== Protein differences between tuft cells and secretory progenitor/deep crypt secretory cells in the mouse colon ==

Tuft cells are rare chemosensory cells of the secretory lineage. They are compared here with secretory progenitors and deep crypt secretory cells, all flow-sorted from young adult C57BL/6 mouse colon epithelium after excluding CD45-positive immune cells. Small numbers of sorted cells were analysed by label-free mass spectrometry.

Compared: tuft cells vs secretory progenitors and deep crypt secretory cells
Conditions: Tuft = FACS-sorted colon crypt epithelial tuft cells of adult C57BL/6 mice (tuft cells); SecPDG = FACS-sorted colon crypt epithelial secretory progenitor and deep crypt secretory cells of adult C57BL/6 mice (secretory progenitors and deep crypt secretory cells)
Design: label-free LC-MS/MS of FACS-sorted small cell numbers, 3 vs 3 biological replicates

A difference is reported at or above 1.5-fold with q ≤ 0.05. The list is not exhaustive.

Of 786 proteins tested, 45 were higher and 41 lower in “Tuft” than in “SecPDG”.

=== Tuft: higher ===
symbol	accession	protein	fold
Dclk1	Q9JLM8	Serine/threonine-protein kinase DCLK1	67×
Avil	O88398	Advillin	49×
FYB_MOUSE	FYB_MOUSE	FYN-binding protein	19×
Ptpn6	P29351	Tyrosine-protein phosphatase non-receptor type 6	15×
Kctd12	Q6WVG3	BTB/POZ domain-containing protein KCTD12	14×
Myo1b	P46735	Unconventional myosin-Ib	5.7×
Eppk1	Q8R0W0	Epiplakin	4.8×
Hspa1a/Hspa1b	Q61696	Heat shock 70 kDa protein 1A	4.2×
Adh1	P00329	Alcohol dehydrogenase 1	4.1×
Krt18	P05784	Keratin, type I cytoskeletal 18	3.8×
Aldh2	P47738	Aldehyde dehydrogenase, mitochondrial	3.3×
Pfkp	Q9WUA3	ATP-dependent 6-phosphofructokinase, platelet type	3.3×
Serpinb1a	Q9D154	Leukocyte elastase inhibitor A	2.7×
Dpysl2	O08553	Dihydropyrimidinase-related protein 2	2.6×
Chdh	Q8BJ64	Choline dehydrogenase, mitochondrial	2.6×
Aldh3a2	P47740	Aldehyde dehydrogenase family 3 member A2	2.6×
Lima1	Q9ERG0	LIM domain and actin-binding protein 1	2.5×
Atp2a3	Q64518	Sarcoplasmic/endoplasmic reticulum calcium ATPase 3	2.4×
Anxa1	P10107	Annexin A1	2.4×
Nsfl1c	Q9CZ44	NSFL1 cofactor p47	2.4×
Akr1b1	P45376	Aldo-keto reductase family 1 member B1	2.4×
Tuba1a/Tuba3a	P68369	Tubulin alpha-1A chain	2.3×
Myo1a	O88329	Unconventional myosin-Ia	2.2×
Clic1	Q9Z1Q5	Chloride intracellular channel protein 1	2.2×
Anxa4	P97429	Annexin A4	2.2×
Ptms	Q9D0J8	Parathymosin	2×
Tubb4b/Tubb4a	P68372	Tubulin beta-4B chain	2×
Cap1	P40124	Adenylyl cyclase-associated protein 1	2×
Pkm	P52480	Pyruvate kinase PKM	2×
Vil1	Q62468	Villin-1	1.9×
Dsg2	O55111	Desmoglein-2	1.9×
Anxa11	P97384	Annexin A11	1.9×
Cbr3	Q8K354	Carbonyl reductase [NADPH] 3	1.9×
Tubb5	P99024	Tubulin beta-5 chain	1.9×
Rbbp4	Q60972	Histone-binding protein RBBP4	1.8×
Fbp2	P70695	Fructose-1,6-bisphosphatase isozyme 2	1.8×
Prdx6	O08709	Peroxiredoxin-6	1.8×
Hsp90aa1	P07901	Heat shock protein HSP 90-alpha	1.7×
CALM_MOUSE	CALM_MOUSE	Calmodulin	1.6×

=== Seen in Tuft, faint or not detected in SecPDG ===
gene	protein_id	name	replicates_detected
Plcg2	Q8CIH5	1-phosphatidylinositol 4,5-bisphosphate phosphodiesterase gamma-2	3/3
Ptpn18	Q61152	Tyrosine-protein phosphatase non-receptor type 18	3/3
Vav1	P27870	Proto-oncogene vav	3/3
Sh2d7	Q8BI17	SH2 domain-containing protein 7	3/3
Dpysl3	Q62188	Dihydropyrimidinase-related protein 3	3/3
Skap2	Q3UND0	Src kinase-associated phosphoprotein 2	3/3

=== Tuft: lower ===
symbol	accession	protein	fold
Muc2	Q80Z19	Mucin-2	25×
Agr2	O88312	Anterior gradient protein 2 homolog	16×
Papss2	O88428	Bifunctional 3'-phosphoadenosine 5'-phosphosulfate synthase 2	10×
Golm1	Q91XA2	Golgi membrane protein 1	10×
Txndc5	Q91W90	Thioredoxin domain-containing protein 5	6.9×
Gfpt1	P47856	Glutamine--fructose-6-phosphate aminotransferase [isomerizing] 1	6.2×
Hyou1	Q9JKR6	Hypoxia up-regulated protein 1	4.9×
CES1F_MOUSE	CES1F_MOUSE	Carboxylesterase 1F {ECO:0000312	4.6×
Clca1	Q9D7Z6	Calcium-activated chloride channel regulator 1	4.4×
Rrbp1	Q99PL5	Ribosome-binding protein 1	4×
Ugp2	Q91ZJ5	UTP--glucose-1-phosphate uridylyltransferase	4×
Lman1	Q9D0F3	Protein ERGIC-53	3.9×
Pdxdc1	Q99K01	Pyridoxal-dependent decarboxylase domain-containing protein 1	3.8×
Fam3d	P97805	Protein FAM3D	3.8×
UD17C_MOUSE	UD17C_MOUSE	UDP-glucuronosyltransferase 1-7C	3.8×
Tmed10	Q9D1D4	Transmembrane emp24 domain-containing protein 10	3.5×
Hdlbp	Q8VDJ3	Vigilin	3.4×
Pdia5	Q921X9	Protein disulfide-isomerase A5	3.3×
Gmds	Q8K0C9	GDP-mannose 4,6 dehydratase	3×
Ogdh	Q60597	2-oxoglutarate dehydrogenase complex component E1	3×
Sec61b	Q9CQS8	Protein transport protein Sec61 subunit beta	2.9×
Copg1	Q9QZE5	Coatomer subunit gamma-1	2.8×
Pdia4	P08003	Protein disulfide-isomerase A4	2.5×
Pdia6	Q922R8	Protein disulfide-isomerase A6	2.5×
GRP78_MOUSE	GRP78_MOUSE	78 kDa glucose-regulated protein	2.4×
Sec31a	Q3UPL0	Protein transport protein Sec31A	2.4×
P4hb	P09103	Protein disulfide-isomerase	2.4×
Pdia3	P27773	Protein disulfide-isomerase A3	2.4×
Tmsb10	Q6ZWY8	Thymosin beta-10	2.3×
Nucb1	Q02819	Nucleobindin-1	2.3×
Ppib	P24369	Peptidyl-prolyl cis-trans isomerase B	2.2×
Calr	P14211	Calreticulin	2.2×
Mydgf	Q9CPT4	Myeloid-derived growth factor	2.1×
Cyb5b	Q9CQX2	Cytochrome b5 type B	2.1×
Sh3bgrl3	Q91VW3	SH3 domain-binding glutamic acid-rich-like protein 3	2×
Krt7	Q9DCV7	Keratin, type II cytoskeletal 7	1.9×
MPCP_MOUSE	MPCP_MOUSE	Phosphate carrier protein, mitochondrial	1.8×
Copa	Q8CIE6	Coatomer subunit alpha	1.7×
Rpn1	Q91YQ5	Dolichyl-diphosphooligosaccharide--protein glycosyltransferase subunit 1	1.6×
Rpl7	P14148	Large ribosomal subunit protein uL30	1.6×
Suclg2	Q9Z2I8	Succinate--CoA ligase [GDP-forming] subunit beta, mitochondrial	1.6×

Tuft cells show very large increases in the tuft markers Dclk1 and advillin. They also show increases in signalling proteins more often linked to immune cells, such as Ptpn6, Vav1, Plcg2, Fyb and Skap2, which tuft cells are known to express. The mucin and ER folding machinery of the secretory population is lower in tuft cells, including Muc2, Agr2, protein disulfide isomerases and GRP78.